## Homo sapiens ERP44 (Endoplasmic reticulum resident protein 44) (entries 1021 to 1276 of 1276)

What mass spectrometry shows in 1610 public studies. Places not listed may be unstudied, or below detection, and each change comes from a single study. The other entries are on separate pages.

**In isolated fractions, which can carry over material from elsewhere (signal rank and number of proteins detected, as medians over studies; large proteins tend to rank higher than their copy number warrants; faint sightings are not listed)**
HCT116 cells, culture medium — #610 of 2400 (1 study)
blood plasma, depleted of abundant proteins — #790 of 3900 (2 studies, 700 to 890)
MCF-12F cells, mitochondria — #580 of 2100 (1 study)
ASC52telo cells, extracellular vesicles — #790 of 3700 (1 study)
KM12L4a cells, culture medium — #680 of 2700 (1 study)
MIA PaCa-2 cells, soluble fraction — #580 of 2000 (1 study)
aorta, whole extract — #580 of 2000 (1 study)
HEK293 cells, exported nanoparticle-condensate complexes — #660 of 2500 (1 study)
spinal cord, synaptoneurosomes — #980 of 5500 (1 study)
SW480 cells, culture medium — #810 of 3700 (2 studies, 650 to 970)
retina, lysis buffer extract — #900 of 4400 (1 study)
HEK293 cells, soluble fraction — #890 of 4300 (1 study)
AMO-1 cells, cell surface — #720 of 2800 (2 studies, 520 to 920)
pancreatic ductal adenocarcinoma cells, secretome — #780 of 3100 (1 study)
virions (Human betaherpesvirus 5 with Homo sapiens) — #670 of 2300 (2 studies, 530 to 820)
iPSC-derived astrocytes, extracellular vesicles (Homo sapiens with JC polyomavirus) — #870 of 3600 (1 study)
brain microvascular endothelial cells, extracellular vesicles — #780 of 2900 (1 study)
fibroblasts, nucleus — #1200 of 6600 (1 study)
HEK293T cells, extracellular vesicles — #980 of 4200 (1 study)
MIA PaCa-2 cells, culture medium — #780 of 2600 (1 study)
virions (Zaire ebolavirus with Homo sapiens) — #900 of 3300 (1 study)
naive pluripotent stem cells, chromatin — #1200 of 5600 (1 study)
kidney organoids, cellular fraction — #1000 of 4100 (1 study)
fibroblasts, nucleus (Homo sapiens with Murine respirovirus) — #1300 of 6600 (1 study)
iPSC-derived cortical neurons, insoluble fraction — #900 of 3200 (1 study)
bronchial epithelial cells, mucus — #1000 of 4000 (1 study)
HEK293F cells, cytoplasm — #1200 of 5700 (1 study)
hippocampus, RIPA buffer extract — #1100 of 4200 (1 study)
LS1034 cells, culture medium — #1300 of 5700 (1 study)
white matter, extracellular vesicles — #1000 of 3500 (1 study)
hippocampus, lysis buffer extract — #1100 of 4300 (1 study)
IMR-90 cells, soluble fraction — #1500 of 7100 (1 study)
cancer-associated fibroblasts, culture medium — #1100 of 4100 (1 study)
colorectal cancer cell lines, culture medium — #1200 of 4100 (1 study)
BLaER1 cells, chromatin — #1200 of 4800 (1 study)
nasal epithelial cells, mucus — #1200 of 4000 (1 study)
pancreatic cancer cell lines, culture medium — #1200 of 4100 (1 study)
IMR-90 cells, insoluble fraction — #1900 of 7300 (1 study)
Huh7 cells, cytoplasm — #1700 of 5700 (1 study)

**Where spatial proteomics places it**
endoplasmic reticulum — U2OS cells, Flp-In 293 cells, MRC-5 cells, fibroblasts, SGBS adipocytes, THP-1 cells, iNeurons, CFBE41o- cells, A549 cells

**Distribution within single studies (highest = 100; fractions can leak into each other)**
MDA-MB-157 cells 100, SUM149PT cells 86, HCC38 cells 76, BT-20 cells 72, down to HCC1419 cells 49
SUM185PE cells 100, HCC1937 cells 83, BT-549 cells 67, HCC2157 cells 55, down to MDA-MB-453 cells 39
cortical neurons 100, neural progenitor cells 65, induced pluripotent stem cells 48
hepatocytes 100, Kupffer cells 44, hepatic stellate cells 32, liver sinusoidal endothelial cells 18
foreskin fibroblasts 100, embryoid bodies 49, induced pluripotent stem cells 44
HT-29 cells 100, RKO cells 97, induced pluripotent stem cells 43
MM1 cells 100, HL-60 cells 97, SD-1 cells 79, Mono-Mac-6 cells 77, down to EOL-1 cells 25
G-361 cells 100, RPMI-7951 cells 96, SK-MEL-3 cells 72, SH-4 cells 55, down to SK-MEL-1 cells 25
SU.86.86 cells 100, KYSE-270 cells 88, TT cells 69, COR-L24 cells 29
NUGC cells 100, HFE cells 57, MKN cells 48
fractions of trophectoderm stem cells: nanovesicles 100, whole 91, extracellular vesicles 43
CAL-33 cells 100, SK-N-AS cells 78, HEK293T cells 57, Jurkat cells 42
U2OS cells 100, HEK293T cells 73, RPE1 cells 64, HCT116 cells 51
SNU-387 cells 100, HuH-6 cells 73, PLC/PRF/5 cells 69, Huh7 cells 55, down to HLE cells 22
SK-MEL-2 cells 100, MCF7 cells 93, K562 cells 90, BLM cells 86, down to Jurkat cells 40
Panc 10.05 cells 100, MIA PaCa-2 cells 93, SW1990 cells 78, AsPC-1 cells 61, down to PANC-1 cells 43
SNU-387 cells 100, Huh-6 cells 74, PLC/PRF/5 cells 70, Huh7 cells 55, down to HLE cells 23
NCI-H1437 cells culture medium 100, NCI-H1975 cells culture medium 52, NCI-H23 cells culture medium 32
OVSAHO cells 100, SK-OV-3 cells 97, KURAMOCHI cells 91, CaOV3 cells 83, down to ES-2 cells 47
NOMO-1 cells 100, K562 cells 66, MOLM-16 cells 40
BT-549 cells 100, MCF10A cells 78, MDA-MB-231 cells 41
fractions of HEK293T cells: REEP5-positive ER membrane vesicles 100, microsomes 24, whole 6
fractions of HEK293T cells: SEC61b-positive ER membrane vesicles 100, microsomes 25, whole 8
fractions of aorta: anion exchange early peak 100, anion exchange late peak 10, whole extract 8
fractions of MDA-MB-231 cells: motile vesicles 100, large extracellular vesicles 69, blebbisomes 45, small extracellular vesicles 13

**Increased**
6 Gy irradiation (48 h) vs untreated, in PBRM1 knockout cells [human 1BR3-hTERT immortalized fibroblasts]: 1.3x (n=2)
doxycycline-induced EWSR1-FLI1 knockdown vs untreated [human A673 Ewing sarcoma cells with doxycycline-inducible EWSR1-FLI1 shRNA]: 1.5x (n=3)
adrenocortical tumour vs normal adrenal tissue [adrenal gland tissue from children]: 1.5x (n=32)
osteogenic induction for 14 days vs growth medium (day 0), mock control cells [human ASC/TERT1 adipose-derived mesenchymal stem cells carrying an empty vector]: 1.5x (n=3)
EBV infection (7 days) vs uninfected [primary B cells isolated from human peripheral blood and cultured]: 1.6x (n=3)
EBV infection (14 days) vs uninfected [primary B cells isolated from human peripheral blood and cultured]: 2.2x (n=3)
EBV infection (28 days) vs uninfected [primary B cells isolated from human peripheral blood and cultured]: 2.2x (n=3)
24 h after induction vs uninduced, both DMSO vehicle [chromatin fraction of human BLaER1 cells]: 1.6x (n=3)
ARDS vs healthy control [sorted CD14++CD16- classical blood monocytes of adults]: 2.6x (n=4)
neurons vs neural progenitor cells [cortical neurons differentiated from human induced pluripotent stem cells vs neural progenitor cells differentiated from human induced pluripotent stem cells]: 1.5x (n=6)
Plasmax vs DMEM culture medium [human CRL-1620 brain cancer cells]: 1.6x (n=3)
Torin plus ATR inhibitor vs Torin alone [cultured human cells (FamC set)]: 1.3x (n=4)
60 days of differentiation vs undifferentiated stem cells [human neocortex-derived neuroepithelial stem cell cultures]: 1.5x (n=3)
embryoid body differentiation vs undifferentiated stem cells [embryoid bodies differentiated from human HS980 embryonic stem cells vs human HS980 embryonic stem cells]: 1.3x (n=3)
Barrett's esophagus vs normal esophagus [esophageal biopsies from humans]: 1.6x (n=5)
HSV-1 infection 48 h vs 0 h [human gingival fibroblasts cultured in vitro]: 1.6x (n=3)
HSV-1 infection 72 h vs 0 h [human gingival fibroblasts cultured in vitro]: 1.6x (n=3)
YRDC knockdown vs control knockdown, both in high threonine medium [human GSC456 glioblastoma stem cells]: 1.4x (n=4)
USP18 knockout vs wild type, both treated with IFN [human HAP1 cells]: 1.6x (n=3)
CSC-enriched spheroids in serum-free 3D culture vs adherent parental cells in serum-containing medium [human HCT116 colorectal cancer cells]: 1.9x (n=3)
GTPBP8 knockout vs wild type [mitochondria isolated from human HEK293 cells]: 2x (n=3)
COX6B1 knockout vs wild type [human HEK293 cells]: 1.5x (n=3)
ATP5F1B knockout vs wild type [human HEK293 cells]: 1.7x (n=3)
chronic heat stress 39 °C for 4 days vs 37 °C, Hsp90α knockout [human HEK293T cells]: 1.5x (n=3)
MG132 vs DMSO in complete medium [human HEK293T cells]: 1.6x (n=4)
MLN4924 vs DMSO in complete medium [human HEK293T cells]: 1.6x (n=4)
MG132 vs DMSO in cysteine-free medium [human HEK293T cells]: 1.8x (n=4)
14 days on 3D PDMS scaffolds vs day 0 [CD34-positive hematopoietic stem cells from mobilized peripheral blood of healthy donors, expanded in vitro]: 1.7x (n=4)
day 12 of hepatogenic differentiation vs day 0 undifferentiated [human induced pluripotent stem cells undergoing hepatogenic differentiation]: 3.5x (n=4)
day 12 of HC3X differentiation vs day 0 undifferentiated [human induced pluripotent stem cells undergoing hepatogenic differentiation]: 3.4x (n=4)
day 20 of HC3X differentiation vs day 0 undifferentiated [human induced pluripotent stem cells undergoing hepatogenic differentiation]: 3.3x (n=4)
HCMV infection (48 h) vs mock, in ZAP knockout cells [human HFF-1 foreskin fibroblasts]: 1.6x (n=4)
vaccinia virus infection (18 h) vs mock [human HFFF-TERT fibroblasts, cell-surface glycoprotein enrichment]: 2.7x (n=2)
HCMV lacking UL148 and UL148D vs wild-type HCMV [cell surface of human HF-TERT fibroblasts infected with HCMV for 72 h]: 1.9x (n=2)
PHD2 and GSTP1 double knockout vs control [human HT29 colorectal cancer cells]: 1.6x (n=3)
ionizing radiation-induced senescence vs proliferating cells [human hTERT RPE-1 retinal pigment epithelial cells]: 1.7x (n=4)
day 7 vs day 0 of differentiation [human imBMEP-A immortalized bone marrow erythroid progenitor cells]: 2.3x (n=8)
replicative senescent vs proliferative, both ATP-supplemented [NP-40-insoluble fraction of human IMR90 lung fibroblasts]: 1.6x (n=4)
induced hepatocytes vs iPSCs, both control [induced hepatocytes differentiated from human iPSCs in culture vs human induced pluripotent stem cells]: 2.8x (n=5)
differentiation time point 10 vs time point 1 [human iPSC-derived NGN2-induced glutamatergic neurons]: 2.3x (n=2)
day 1 vs day 0 of neuronal differentiation [H9 human embryonic stem cells differentiating into induced neurons by NGN2 induction]: 1.6x (n=2)
day 2 vs day 0 of neuronal differentiation [H9 human embryonic stem cells differentiating into induced neurons by NGN2 induction]: 1.8x (n=2)
day 4 vs day 0 of neuronal differentiation [H9 human embryonic stem cells differentiating into induced neurons by NGN2 induction]: 1.6x (n=2)
day 6 vs day 0 of neuronal differentiation [H9 human embryonic stem cells differentiating into induced neurons by NGN2 induction]: 1.4x (n=2); this study has 5 more such comparisons
9 days of differentiation vs undifferentiated iPSCs [human iPSC-derived NGN2-induced glial-free excitatory neurons (igNeurons) differentiated from iPSCs]: 2.1x (n=3)
day 40 neurons vs undifferentiated iPSCs [human iPSC-derived NGN2-induced glial-free excitatory neurons (igNeurons) differentiated from iPSCs]: 2x (n=3)
ATG12 knockout vs wild type [human H9 embryonic stem cell-derived induced neurons at day 20 of differentiation]: 1.4x (n=4)
day 7 of neuronal induction vs undifferentiated iPSCs [human iPSC-derived cells carrying doxycycline-inducible NGN2, cultured feeder-free]: 1.8x (n=3)
lesional psoriasis skin vs healthy control skin [laser-microdissected inner epidermis (excluding stratum corneum) of human skin biopsies]: 1.6x (n=8)
JC polyomavirus infection (day 21) vs mock infection [small extracellular vesicles from the supernatant of human iPSC-derived astrocytes]: 1.5x (n=4)
JC polyomavirus infection (day 28) vs mock infection [small extracellular vesicles from the supernatant of human iPSC-derived astrocytes]: 2x (n=4)
pro-fibrotic conditions (no bFGF, higher seeding density) vs control (bFGF) [decellularized extracellular matrix deposited by iPSC-derived cardiac fibroblasts]: 2.5x (n=3)
day 60 vs day 5 of maturation, cTnC D65A mutant [human iPSC-derived cardiomyocytes]: 2x (n=3)
iPSC-derived endothelial cells (day 21) vs undifferentiated iPSCs [human iPSC-derived endothelial cells vs human induced pluripotent stem cells]: 2.1x (n=3)
day 17 of differentiation vs day 0 [human induced pluripotent stem cells differentiated into keratinocytes in culture]: 2.3x (n=5)
day 5 vs day 0 of doxycycline-induced NGN3 differentiation [human NGN3-inducible iPSC-derived neurons (NGN3m line) differentiated in culture]: 2x (n=3)
day 4 of differentiation vs day 0 iPSCs [human Ff-I01 iPSCs differentiated into hepatocyte-like cells in 2D culture]: 2.1x (n=2)
day 7 of differentiation vs day 0 iPSCs [human Ff-I01 iPSCs differentiated into hepatocyte-like cells in 2D culture]: 2.9x (n=3)
day 9 of differentiation vs day 0 iPSCs [human Ff-I01 iPSCs differentiated into hepatocyte-like cells in 2D culture]: 3.3x (n=3)
day 11 of differentiation vs day 0 iPSCs [human Ff-I01 iPSCs differentiated into hepatocyte-like cells in 2D culture]: 3.8x (n=3); this study has 3 more such comparisons
hepatocellular carcinoma vs intrahepatic cholangiocarcinoma on normal liver [fresh-frozen tumour tissue from patients with liver or bile duct cancers]: 2.4x (n=6)
severe alcohol-related hepatitis vs alcohol-related cirrhosis [RIPA-insoluble protein fraction of human liver tissue]: 1.7x (n=11)
10 nM R1881 vs ethanol vehicle [human LNCaP cells grown in charcoal-stripped serum medium]: 1.6x (n=3)
compound T (48 h) vs DMSO [human LNCaP cells]: 1.7x (n=3)
day 15 of differentiation vs day 0, wild type [human LUHMES cells differentiated towards neurons in culture]: 1.9x (n=3)
tamoxifen-resistant (TAMR) vs parental, both serum-starved and unstimulated [human MCF7 breast cancer cells]: 1.7x (n=3)
palbociclib (7 days) vs DMSO, in serum-containing medium [human MDA-MB-231 breast cancer cells]: 1.8x (n=2)
palbociclib (7 days) vs DMSO, serum-free medium for the last 24 h [human MDA-MB-231 breast cancer cells]: 1.8x (n=3)
palbociclib (7 days) vs DMSO [serum-free culture medium of human MDA-MB-231 breast cancer cells]: 1.4x (n=3)
E14 (1 µM, 18 h) vs DMSO [human MM.1S multiple myeloma cells]: 2x (n=4)
day 10 vs day 1 of differentiation, without IGF1 [primary human myotubes differentiated in culture from skeletal muscle myoblasts in serum-free medium]: 3x (n=4)
day 10 vs day 1 of differentiation, with IGF1 [primary human myotubes differentiated in culture from skeletal muscle myoblasts in serum-free medium]: 1.7x (n=4)
JWJ-01-306 (5 days) vs DMSO [human pancreatic ductal adenocarcinoma cells]: 1.8x (n=3)
day 59 duct-like organoids vs day 13 pancreatic progenitors [pancreatic cells differentiated in vitro from human embryonic stem cell line HUES8]: 1.6x (n=3)
500 nM brequinar (7 days) vs DMSO [human PaTu-8902 pancreatic cancer cells]: 1.5x (n=3)
5 uM brequinar (7 days) vs DMSO [human PaTu-8902 pancreatic cancer cells]: 1.8x (n=3)
long-term zinc treatment vs untreated [human PC-3 prostate cancer cells]: 1.7x (n=3)
JNJ-64619178 plus indisulam (96 h) vs DMSO [human PSN1 pancreatic cancer cells]: 1.6x (n=8)
day 8 vs day 0 of neuronal induction, 2D culture [human ReNcell neural stem cells differentiated into neurons]: 1.4x (n=2)
day 18 vs day 0 of neuronal induction, 3D culture [human ReNcell neural stem cells differentiated into neurons]: 1.4x (n=2)
FT671 vs DMSO, undifferentiated [human SH-SY5Y neuroblastoma cells]: 1.5x (n=3)
retinoic acid in 10% FBS for 6 days vs undifferentiated [human SH-SY5Y neuroblastoma cells]: 1.8x (n=3)
retinoic acid then retinoic acid plus TPA in 10% FBS for 6 days vs undifferentiated [human SH-SY5Y neuroblastoma cells]: 2.5x (n=3)
retinoic acid in 3% FBS for 6 days vs undifferentiated [human SH-SY5Y neuroblastoma cells]: 1.5x (n=3)
retinoic acid then retinoic acid plus TPA in 3% FBS for 6 days vs undifferentiated [human SH-SY5Y neuroblastoma cells]: 2x (n=3)
differentiation for 10 days vs undifferentiated, wild type [human SH-SY5Y neuroblastoma cells]: 2x (n=3)
FB23-2 (8 µM, 24 h) vs DMSO [patient-derived SU-DIPGXIII diffuse midline glioma cells]: 3.2x (n=3)
MZ1-resistant vs parental [human SUM159 breast cancer cells]: 1.7x (n=4)
20 nm ammonium gold nanoparticles (15 µg/mL, 24 h) vs untreated [undifferentiated human THP-1 monocytic cells]: 1.5x (n=3)
MVA infection (12 h) vs mock-infected (12 h) [PMA-differentiated human THP-1 macrophages]: 1.4x (n=2)
MVA infection with cytosine arabinoside (12 h) vs mock-infected (12 h) [PMA-differentiated human THP-1 macrophages]: 1.4x (n=2)
PMA-differentiated M0 macrophages vs undifferentiated THP-1 monocytes [PMA-differentiated human THP-1 macrophages vs human THP-1 cells]: 2x (n=3)
2% DMSO vs N2B27 medium without DMSO [human naive pluripotent stem cells differentiated in 2D culture toward trophectoderm]: 1.6x
Nutlin-3a (24 h) vs DMSO, in parental cells [human U2OS osteosarcoma cells]: 1.6x (n=10)
IFN-γ (24 h) vs untreated control at 24 h [human U-2 OS osteosarcoma cells]: 1.8x (n=3)
DON plus prostratin vs untreated [human U937 promonocytic cells]: 1.3x (n=3)

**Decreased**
severe calcific aortic stenosis vs non-stenotic controls [aortic valve tissue from human patients]: 2.8x (n=9)
Torin vs DMSO [cultured human cells (FamC set)]: 1.3x (n=4)
cysteine-free medium vs complete medium (24 h) [human HEK293T cells]: 1.6x (n=4)
HNF4A DNA-binding domain deletion vs wild type, at day 9 [hepatic progenitor cells (day 9 of differentiation) derived from human embryonic stem cells]: 1.5x (n=4)
HNF4A DNA-binding domain deletion vs wild type, at day 16 [immature hepatocytes (day 16 of differentiation) derived from human embryonic stem cells]: 1.7x (n=4)
Ngn2-induced neurons (18 days) vs hiPSCs [human hiPSC-derived Ngn2-induced neurons vs human hiPSCs]: 1.6x (n=2)
iPSC 201B7 vs parental dermal fibroblasts [human induced pluripotent stem cells 201B7 vs human dermal fibroblasts HDF1388 in culture]: 1.9x (n=3)
chronic BRAF-inhibitor resistant vs parental, both DMSO-treated [human K029A melanoma cells]: 1.4x (n=3)
apalutamide-resistant vs parental [human LNCaP prostate cancer cells grown as 3D organoids in matrix]: 1.7x (n=4)
MDA-MB-231 triple-negative breast cancer cells vs non-tumorigenic MCF-10A cells [human MDA-MB-231 breast cancer cells vs human MCF-10A breast epithelial cells]: 1.8x (n=9)
CPYPP (10 µM, 24 h) vs untreated [human MDA-MB-435 cells]: 1.6x (n=2)
IGF1 supplementation vs none, day 7 of differentiation [primary human myotubes differentiated in culture from skeletal muscle myoblasts in serum-free medium]: 1.8x (n=4)
IGF1 supplementation vs none, day 8 of differentiation [primary human myotubes differentiated in culture from skeletal muscle myoblasts in serum-free medium]: 1.6x (n=4)
IGF1 supplementation vs none, day 9 of differentiation [primary human myotubes differentiated in culture from skeletal muscle myoblasts in serum-free medium]: 1.9x (n=4)
IGF1 supplementation vs none, day 10 of differentiation [primary human myotubes differentiated in culture from skeletal muscle myoblasts in serum-free medium]: 1.8x (n=4)
pancreatoblastoma vs normal [formalin-fixed paraffin-embedded pancreas tissue from people]: 1.7x (n=9)
pancreatic ductal adenocarcinoma vs normal [formalin-fixed paraffin-embedded pancreas tissue from people]: 1.6x (n=9)
PC3 prostate cancer cells vs benign RWPE-1 cells, both in MEM [human PC3 prostate cancer cells vs human RWPE-1 benign prostate epithelial cells]: 2.5x (n=3)
48 h after enzymatic dissociation vs undissociated monolayer [human induced pluripotent stem cell-derived retinal pigment epithelium monolayers]: 1.3x (n=3)
enlarged cells vs contact-inhibited cells, both in palbociclib for 6 days [human RPE1 cells arrested in G1 with palbociclib]: 1.3x (n=3)
10 µM TBBPA vs DMSO (4 days) [in vitro differentiated human SGBS adipocytes]: 1.6x (n=4)
10 µM TBBPA vs DMSO (8 days) [in vitro differentiated human SGBS adipocytes]: 2.2x (n=4)
10 µM TCBPA vs DMSO (8 days) [in vitro differentiated human SGBS adipocytes]: 1.6x (n=4)
TNF plus cycloheximide (24 h) vs before treatment [culture supernatant of human THP-1 cells]: 3.5x (n=4)

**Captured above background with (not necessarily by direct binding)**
calnexin-HA pull-down vs untagged-cell pull-down, mock-infected [anti-HA pull-downs of ER-enriched post-mitochondrial fractions from human A549 cells]: 6.6x (n=6)
RP11-433J24.5 microprotein pull-down vs FLAG control [anti-FLAG pull-downs from human cells expressing FLAG-tagged constructs]: 23x (n=3)
full-length MKLP2-GFP pull-down vs GFP alone [GFP pull-downs from human cells]: 21x (n=3)
RHBDL4 Dap trap vs catalytically dead Ala RHBDL4 [RHBDL4 substrate-trap pull-downs from human cells]: 24x (n=3)
IL-23alpha co-IP vs empty vector, both UV-irradiated [co-immunoprecipitates from transfected human cells]: 3.3x (n=3)
TXNDC15-GFP pull-down vs control IP [GFP pull-downs from human cultured epithelial cells]: 19x (n=2)
x-alk-TA probe with UV vs without UV [neutravidin pull-downs of clicked probe-labeled proteins from human epithelial cancer cells]: 2x (n=4)
HA lysosome IP vs FLAG control IP, both DMSO-treated [lysosome immunoprecipitates (LysoIP, HA-tagged) from patient-derived glioblastoma stem-like cells vs FLAG-tag control immunoprecipitates from patient-derived glioblastoma stem-like cells]: 2.5x (n=4)
GFP-Arx1 pull-down vs untagged control [anti-GFP pull-downs from human HCT116 cells]: 3.1x (n=3)
anti-SSBP1 antibody vs control IgG [antibody-guided proximity-labeling pull-downs from human HEK293T cells]: quantified only in SSBP1 antibody (n=3)
TMEM192-3xHA vs TMEM192-2xFLAG IP, in parental cells [lysosome immunoprecipitations from human 293T cells expressing tagged TMEM192]: 3.1x (n=4)
TMEM192-3xHA vs TMEM192-2xFLAG IP, in TECPR2 mutant cells [lysosome immunoprecipitations from human 293T cells expressing tagged TMEM192]: 2.6x (n=4)
GPER1-APEX2 proximity labelling vs APEX2-NES control [streptavidin pull-downs of biotinylated proteins from human HEK293T cells transiently expressing APEX2 fusion proteins]: 7.5x (n=3)
GPER1-APEX2 with estradiol vs APEX2-NES control [streptavidin pull-downs of biotinylated proteins from human HEK293T cells transiently expressing APEX2 fusion proteins]: 6.2x (n=3)
EMC1-myc (Bpa variants) pull-down vs empty vector control [anti-myc pull-downs from human HEK293T cells]: 3.1x (n=4)
SunTag-tagged PFN1 C71G vs untagged PFN1 C71G [streptavidin pull-downs from methanol-fixed human HEK293T cells expressing profilin 1 variants, labelled in trans with antibody-APEX2]: 3x (n=3)
SunTag-tagged PFN1 M114T vs untagged PFN1 M114T [streptavidin pull-downs from methanol-fixed human HEK293T cells expressing profilin 1 variants, labelled in trans with antibody-APEX2]: 2.9x (n=3)
SunTag-tagged PFN1 G118V vs untagged PFN1 G118V [streptavidin pull-downs from methanol-fixed human HEK293T cells expressing profilin 1 variants, labelled in trans with antibody-APEX2]: 2.3x (n=3)
POU5F1B-HA pull-down vs GFP control [anti-HA pull-downs from human HT29 colorectal cancer cells with doxycycline-induced transgene]: 2.4x (n=3)
His-VHHp62 pull-down vs beads without VHHp62 [anti-His magnetic bead pull-downs from lysates of human Huh7 cells]: 3.4x (n=3)
TLR7 probe vs IgG control [streptavidin pull-downs of cell-surface proximity-labelled human MEL562 melanoma cells]: 12x (n=3)
HA-FLAG-CCNF pull-down vs HA-FLAG-TBC1D7 pull-down [anti-HA pull-downs from human SH-SY5Y cells stably expressing HA-FLAG-tagged proteins]: 4.6x (n=3)
Flag-Tet2CD pull-down vs empty vector pull-down [anti-FLAG pull-downs from human SW480 colon cancer cells]: quantified only in SW480 Tet2CD (n=3, technical repeats)

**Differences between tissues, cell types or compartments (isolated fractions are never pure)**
embryonal carcinoma cells vs foreskin fibroblasts [Homo sapiens]: 1.7x lower (n=3)
late vs early endosomes, infected without amphotericin B [Homo sapiens A549 cells]: 2.8x lower (n=3)
adipocyte-fraction EVs vs stromal vascular fraction EVs [Homo sapiens extracellular vesicles]: 9.2x higher (n=11)
anion exchange early peak vs protein extract [guanidine-HCl extracts of thoracic aortic aneurysm tissue from patients]: 12x higher (n=3)
anion exchange late peak vs early peak [guanidine-HCl extracts of thoracic aortic aneurysm tissue from patients]: 8.1x lower (n=3)
heparin cation exchange peak vs protein extract [guanidine-HCl extracts of thoracic aortic aneurysm tissue from patients]: 9.8x lower (n=4)
density fraction 4 (endo-lysosomal-enriched EVs) vs fraction 1 (plasma membrane-enriched EVs) [extracellular vesicles isolated by density gradient from postmortem brain tissue of individuals with Alzheimer's disease]: 2x higher (n=8)
density fraction 7 (mitochondria-enriched EVs) vs fraction 4 (endo-lysosomal-enriched EVs) [extracellular vesicles isolated by density gradient from postmortem brain tissue of individuals with Alzheimer's disease]: 1.8x higher (n=8)
membrane/organelle fraction vs cytosol, resting cells [Homo sapiens CD4+ T cells]: 2.1x higher (n=3)
CD8+ T cells vs B cells [Homo sapiens]: 2x lower (n=4)
isolated cerebral vessels vs bulk cortical tissue [cortical brain tissue of healthy adult humans]: 2.8x higher (n=4)
nucleus vs cytoplasm in mock-infected cells [Homo sapiens cultured cells]: 2.3x lower (n=4)
exomeres vs extracellular vesicle pellet, 2D culture [conditioned medium of human DiFi colorectal cancer cells]: 2.5x higher (n=3)
supermeres vs extracellular vesicle pellet, 2D culture [conditioned medium of human DiFi colorectal cancer cells]: 3x higher (n=3)
embryonic stem cells vs foreskin fibroblasts [Homo sapiens]: 1.7x lower (n=3)
fibroblasts vs embryonic stem cells [Homo sapiens]: 1.8x higher (n=3)
fibroblasts vs iPSCs [Homo sapiens]: 2.3x higher (n=3)
foreskin fibroblasts vs H9 embryonic stem cells [Homo sapiens]: 1.6x higher (n=3)
foreskin fibroblasts vs HS980 embryonic stem cells [Homo sapiens]: 1.6x higher (n=3)
nuclear vs cytoplasmic fraction, mock-infected [Homo sapiens foreskin fibroblasts]: 2.9x lower (n=3)
plasma membrane vs crude membrane in HBMEC/ciB cells [Homo sapiens HBMEC/ciB cells]: 1.6x lower (n=3)
plasma membrane vs crude membrane in hCMEC/D3 cells [Homo sapiens hCMEC/D3 cells]: 1.6x lower (n=3)
immortalized HCMEC/D3 cells vs primary HBMVEC [Homo sapiens]: 1.7x lower (n=3)
HCT116 vs HCT15 cells, both with BSA vehicle [Homo sapiens]: 2.1x lower (n=6)
nuclear fraction vs cytoplasmic fraction [Homo sapiens HEK293F cells]: 2.7x lower (n=4)
microsomes vs cell lysate [human HEK293T cells expressing cleavable epitope-tagged REEP5]: 3.8x higher (n=3)
microsomes vs cell lysate [human HEK293T cells expressing cleavable epitope-tagged SEC61b]: 2.9x higher (n=3)
hepatic stellate cells vs hepatocytes [Homo sapiens]: 2.8x lower (n=3)
HepG2 cells vs PH5CH hepatocytes [Homo sapiens]: 1.6x higher (n=3)
HT-29 cells vs iPSCs [Homo sapiens]: 2.2x higher (n=3)
HUVECs vs iPSCs [Homo sapiens]: 1.9x higher (n=3)
neurites vs somata, wild-type ZNF804A [Homo sapiens iPSC-derived cortical neurons]: 1.8x lower (n=5)
liver sinusoidal endothelial cells vs hepatocytes [Homo sapiens]: 5.4x lower (n=3)
blood vessels vs alveoli [laser-microdissected formalin-fixed paraffin-embedded lung sections from people with idiopathic pulmonary fibrosis]: 2x lower (n=3)
MCF-7 vs HEK293 cells [Homo sapiens]: 2.8x higher (n=3)
MoVes vs small EVs [extracellular vesicles from human MDA-MB-231 breast cancer cells]: 8.1x higher (n=3)
monocytes vs CD8+ T cells [Homo sapiens]: 4.9x higher (n=4)
extracellular vesicle fraction vs soluble factor fraction [serum-free conditioned medium of human MRC5 lung fibroblasts]: 3.9x lower (n=5)
nucleus vs cytosol [human neural stem cells]: 2x lower (n=4)
hSYN1::dTomato+ neurons vs SOX2::EGFP+ progenitors at day 40 [Homo sapiens]: 1.3x higher (n=3)
hSYN1::dTomato+ neurons vs SOX2::EGFP+ progenitors at day 60 [Homo sapiens]: 1.3x higher (n=3)
PC3 vs 22RV1 cells, both vehicle controls in full medium [Homo sapiens]: 3.5x lower (n=2)
RKO cells vs iPSCs [Homo sapiens]: 2.3x higher (n=3)
RS4;11 B-ALL cells vs EBV B lymphoblastoid cells [Homo sapiens cell surface]: 3.5x lower (n=3)
SCC-25 cells vs HSC-6 cells [Homo sapiens]: 1.8x higher (n=3)
small membrane-bound remnants vs cell lysate [human SW480 colorectal cancer cells]: 1.7x higher (n=3)
small membrane-bound remnants vs cell lysate [human SW620 colorectal cancer cells]: 1.6x higher (n=3)
extracellular vesicles vs whole cell lysate [Homo sapiens trophectoderm stem cells]: 1.8x lower (n=6)